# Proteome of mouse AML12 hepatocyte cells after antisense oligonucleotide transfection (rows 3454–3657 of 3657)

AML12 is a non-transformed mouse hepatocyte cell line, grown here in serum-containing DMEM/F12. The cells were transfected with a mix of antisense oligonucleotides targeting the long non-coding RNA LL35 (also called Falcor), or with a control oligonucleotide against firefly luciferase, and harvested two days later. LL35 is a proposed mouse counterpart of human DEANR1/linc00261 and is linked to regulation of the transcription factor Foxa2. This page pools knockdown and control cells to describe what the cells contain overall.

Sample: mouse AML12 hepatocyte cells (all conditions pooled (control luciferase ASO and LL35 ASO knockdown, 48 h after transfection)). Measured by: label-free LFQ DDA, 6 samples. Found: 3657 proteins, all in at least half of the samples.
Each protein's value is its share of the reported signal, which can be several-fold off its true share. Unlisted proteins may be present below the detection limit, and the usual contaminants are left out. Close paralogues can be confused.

gene,protein name,share (ppm)
Sdsl,Serine dehydratase-like,15
Arhgef12,Rho guanine nucleotide exchange factor 12,15
Yrdc,Threonylcarbamoyl-AMP synthase,15
Sbf1,Myotubularin-related protein 5,15
Hddc3,"Guanosine-3',5'-bis(diphosphate) 3'-pyrophosphohydrolase MESH1",15
Prpsap2,Phosphoribosyl pyrophosphate synthase-associated protein 2,15
Vps33b,Vacuolar protein sorting-associated protein 33B,15
Coq9,"Ubiquinone biosynthesis protein COQ9, mitochondrial",15
Abt1,Activator of basal transcription 1,15
Rars2,"Probable arginine--tRNA ligase, mitochondrial",15
Ep400,E1A-binding protein p400,15
Trim24,Transcription intermediary factor 1-alpha,15
Gsdme,Gasdermin-E,14
Ahr,Aryl hydrocarbon receptor,14
Cks2,Cyclin-dependent kinases regulatory subunit 2,14
Gfm2,"Ribosome-releasing factor 2, mitochondrial",14
Trim33,E3 ubiquitin-protein ligase TRIM33,14
Med1,Mediator of RNA polymerase II transcription subunit 1,14
Q6PIU9,Uncharacterized protein FLJ45252 homolog,14
Tom1,Target of Myb1 membrane trafficking protein,14
Pomp,Proteasome maturation protein,14
Tmem63b,Mechanosensitive cation channel TMEM63B,14
Yae1d1,Yae1 domain containing 1,14
B3gat3,Galactosylgalactosylxylosylprotein 3-beta-glucuronosyltransferase 3,14
Nck1,SH2/SH3 adapter protein Nck1,14
Med10,Mediator of RNA polymerase II transcription subunit 10,14
Trappc1,Trafficking protein particle complex subunit 1,14
Lamtor2,Ragulator complex protein LAMTOR2,14
Timeless,Protein timeless homolog,14
Upf2,Regulator of nonsense transcripts 2,14
Cux1,Homeobox protein cut-like 1,14
Parp4,Protein mono-ADP-ribosyltransferase PARP4,14
Gemin4,Gem (Nuclear organelle) associated protein 4,14
Sde2,Splicing regulator SDE2,14
Fryl,FRY like transcription coactivator,14
Poglut2,Protein O-glucosyltransferase 2,14
Nle1,Notchless protein homolog 1,14
Iqgap3,IQ motif containing GTPase activating protein 3,13
Dhcr24,Delta(24)-sterol reductase,13
Aar2,Protein AAR2 homolog,13
Ddx24,ATP-dependent RNA helicase DDX24,13
Morc2a,ATPase MORC2A,13
Twnk,Twinkle mtDNA helicase,13
Ggps1,Geranylgeranyl pyrophosphate synthase,13
Gnl3l,Guanine nucleotide-binding protein-like 3-like protein,13
Pfkp,"ATP-dependent 6-phosphofructokinase, platelet type",13
Stat1,Signal transducer and activator of transcription 1,13
Ptgs2,Prostaglandin G/H synthase 2,13
Ctdspl2,CTD small phosphatase-like protein 2,13
Mark3,MAP/microtubule affinity-regulating kinase 3,13
Bcr,Breakpoint cluster region protein,13
Wtap,Pre-mRNA-splicing regulator WTAP,13
Ipo13,Importin-13,13
Rtkn,Rhotekin,13
Exd2,Exonuclease 3'-5' domain-containing protein 2,13
Nom1,Nucleolar MIF4G domain-containing protein 1,13
Lactb,"Serine beta-lactamase-like protein LACTB, mitochondrial",13
Ubfd1,Ubiquitin domain-containing protein UBFD1,13
Slc25a15,Mitochondrial ornithine transporter 1,13
Top3b,DNA topoisomerase 3-beta-1,13
Apaf1,Apoptotic protease-activating factor 1,13
Xpc,DNA repair protein complementing XP-C cells homolog,13
Rpusd2,Pseudouridylate synthase RPUSD2,13
Ppp1r13l,RelA-associated inhibitor,13
ND1,NADH-ubiquinone oxidoreductase chain 1,13
Ccny,Cyclin-Y,13
Mrps24,Small ribosomal subunit protein uS3m,13
Morf4l1,Mortality factor 4-like protein 1,12
Mtif2,"Translation initiation factor IF-2, mitochondrial",12
Polr3c,DNA-directed RNA polymerase III subunit RPC3,12
Nkiras2,NF-kappa-B inhibitor-interacting Ras-like protein 2,12
Ythdc2,3'-5' RNA helicase YTHDC2,12
Pdk1,"[Pyruvate dehydrogenase (acetyl-transferring)] kinase isozyme 1, mitochondrial",12
Dhx38,Pre-mRNA-splicing factor ATP-dependent RNA helicase PRP16,12
Tp53bp2,Apoptosis-stimulating of p53 protein 2,12
Rbbp9,Serine hydrolase RBBP9,12
Map2,Microtubule-associated protein 2,12
Rusf1,RUS family member 1,12
Prrc2b,Protein PRRC2B,12
Rdh13,Retinol dehydrogenase 13,12
Surf6,Surfeit locus protein 6,11
Ssu72,RNA polymerase II subunit A C-terminal domain phosphatase SSU72,11
Sh2d4a,SH2 domain-containing protein 4A,11
Gins4,DNA replication complex GINS protein SLD5,11
Znf830,Zinc finger protein 830,11
Polr2h,"DNA-directed RNA polymerases I, II, and III subunit RPABC3",11
Gtf3c5,General transcription factor 3C polypeptide 5,11
Pmf1,Polyamine-modulated factor 1,11
Ercc5,DNA excision repair protein ERCC-5,11
Arhgap35,Rho GTPase-activating protein 35,11
1700025G04Rik,Uncharacterized protein C1orf21 homolog,11
Pi4ka,Phosphatidylinositol 4-kinase alpha,11
Sparc,SPARC,11
Anapc5,Anaphase-promoting complex subunit 5,11
Vps50,Syndetin,11
Pogz,Pogo transposable element with ZNF domain,11
Cdk5rap3,CDK5 regulatory subunit-associated protein 3,11
Abl2,Tyrosine-protein kinase ABL2,11
Sdcbp,Syntenin-1,11
Oard1,ADP-ribose glycohydrolase OARD1,11
Afap1,Actin filament-associated protein 1,11
Gcc1,GRIP and coiled-coil domain-containing protein 1,11
Klc1,Kinesin light chain 1,11
Tmem168,Transmembrane protein 168,11
Aldh5a1,"Succinate-semialdehyde dehydrogenase, mitochondrial",11
Cit,Citron Rho-interacting kinase,10
Serhl,Serine hydrolase-like protein,10
Ints6,Integrator complex subunit 6,10
Mlst8,Target of rapamycin complex subunit LST8,10
Pgs1,"CDP-diacylglycerol--glycerol-3-phosphate 3-phosphatidyltransferase, mitochondrial",10
Tmf1,TATA element modulatory factor,10
Tbc1d1,TBC1 domain family member 1,10
Fcf1,rRNA-processing protein FCF1 homolog,10
Tmem106b,Transmembrane protein 106B,10
Exoc6b,Exocyst complex component 6B,10
Mtor,Serine/threonine-protein kinase mTOR,10
Fbxo21,F-box only protein 21,10
Wdr33,pre-mRNA 3' end processing protein WDR33,10
Mphosph6,M-phase phosphoprotein 6,10
Fcsk,L-fucose kinase,10
Ncapd3,Condensin-2 complex subunit D3,9.8
Ptpn14,Tyrosine-protein phosphatase non-receptor type 14,9.8
Trim26,Tripartite motif-containing protein 26,9.7
Hmgcr,3-hydroxy-3-methylglutaryl-coenzyme A reductase,9.7
Rpia,Ribose-5-phosphate isomerase,9.6
Tprkb,EKC/KEOPS complex subunit Tprkb,9.6
Stk25,Serine/threonine-protein kinase 25,9.5
Dcun1d5,DCN1-like protein 5,9.5
Ampd3/Ampd1,AMP deaminase 3,9.5
Cdc27,Cell division cycle protein 27 homolog,9.5
Pja2,E3 ubiquitin-protein ligase Praja-2,9.5
Smc6,Structural maintenance of chromosomes protein 6,9.4
Mipep,Mitochondrial intermediate peptidase,9.4
Ptbp2,Polypyrimidine tract-binding protein 2,9.4
Pphln1,Periphilin-1,9.4
Med22,Mediator of RNA polymerase II transcription subunit 22,9.4
Gys1,"Glycogen [starch] synthase, muscle",9.3
Bmp2k,BMP-2-inducible protein kinase,9.3
Zfx,Zinc finger X-chromosomal protein,9.3
Map4k5,Mitogen-activated protein kinase kinase kinase kinase 5,9.2
Asap1,"Arf-GAP with SH3 domain, ANK repeat and PH domain-containing protein 1",9.2
Agl,Glycogen debranching enzyme,9.2
Eef2k,Eukaryotic elongation factor 2 kinase,9.2
Rabep1,Rab GTPase-binding effector protein 1,9.1
Actr5,Actin-related protein 5,9
Arhgef28,Rho guanine nucleotide exchange factor 28,8.9
Lgals8,Galectin-8,8.9
Tnip1,TNFAIP3-interacting protein 1,8.9
Kif20b,Kinesin-like protein KIF20B,8.9
Elovl7,Very long chain fatty acid elongase 7,8.8
Ifi211/Ifi204,Interferon-activable protein 211,8.7
Cdk13,Cyclin-dependent kinase 13,8.7
Polrmt,"DNA-directed RNA polymerase, mitochondrial",8.6
Mrps2,Small ribosomal subunit protein uS2m,8.6
Stxbp3,Syntaxin-binding protein 3,8.6
Hspb6,Heat shock protein beta-6,8.4
Tp53rkb,EKC/KEOPS complex subunit Tp53rkb,8.2
Erlec1,Endoplasmic reticulum lectin 1,8.2
Uaca,Uveal autoantigen with coiled-coil domains and ankyrin repeats,8.1
Nek6,Serine/threonine-protein kinase Nek6,8
Mgat1,"Alpha-1,3-mannosyl-glycoprotein 2-beta-N-acetylglucosaminyltransferase",8
Camsap3,Calmodulin-regulated spectrin-associated protein 3,7.9
Pold3,DNA polymerase delta subunit 3,7.9
Riok1,Serine/threonine-protein kinase RIO1,7.8
Tmed2,Transmembrane emp24 domain-containing protein 2,7.7
Llgl1,Lethal(2) giant larvae protein homolog 1,7.6
Znf592,Zinc finger protein 592,7.5
Znf48,Zinc finger protein 48,7.5
Mapkapk2/Mapkapk3,MAP kinase-activated protein kinase 2,7.4
Nfic,Nuclear factor 1 C-type,7.4
Plekha7,Pleckstrin homology domain-containing family A member 7,7.4
Ptpre,Receptor-type tyrosine-protein phosphatase epsilon,7.3
Prpf18,Pre-mRNA-splicing factor 18,7.3
Cwc22,Pre-mRNA-splicing factor CWC22 homolog,6.9
Pcf11,Pre-mRNA cleavage complex 2 protein Pcf11,6.9
Wdfy3,WD repeat and FYVE domain-containing protein 3,6.8
Itch/Wwp1,E3 ubiquitin-protein ligase Itchy,6.7
Dennd11,DENN domain-containing protein 11,6.5
Atp11c,Phospholipid-transporting ATPase 11C,6.4
Lcor,Ligand dependent nuclear receptor corepressor,6.3
Ppm1f,Protein phosphatase 1F,6.1
Tmem209,Transmembrane protein 209,6.1
Atp5if1,"ATPase inhibitor, mitochondrial",6
Ankh,Mineralization regulator ANKH,5.9
Plpp6,Polyisoprenoid diphosphate/phosphate phosphohydrolase PLPP6,5.7
Tia1,Cytotoxic granule associated RNA binding protein TIA1,5.6
Mgat4b,"Alpha-1,3-mannosyl-glycoprotein 4-beta-N-acetylglucosaminyltransferase B",5.6
Etv6,Transcription factor ETV6,5.5
Plxna1,Plexin-A1,5.3
Gnptg,N-acetylglucosamine-1-phosphotransferase subunit gamma,5.2
Syf2,Pre-mRNA-splicing factor SYF2,5.1
Rbm26,RNA-binding protein 26,5.1
Foxp4,Forkhead box protein P4,5
Usp32,Ubiquitin carboxyl-terminal hydrolase 32,5
Gga2,ADP-ribosylation factor-binding protein GGA2,5
Arid4b,AT-rich interactive domain-containing protein 4B,4.9
Mtcl3,Microtubule cross-linking factor 3,4.6
Ttf1,Transcription termination factor 1,4.2
Nfx1,Transcriptional repressor NF-X1,3.7
Fn3krp,Ketosamine-3-kinase,2.7
Rem2,GTP-binding protein REM 2,2.5
Fmc1,Protein FMC1 homolog,2.4
Magi3,"Membrane-associated guanylate kinase, WW and PDZ domain-containing protein 3",2.1
Hmgn2,Non-histone chromosomal protein HMG-17,1.5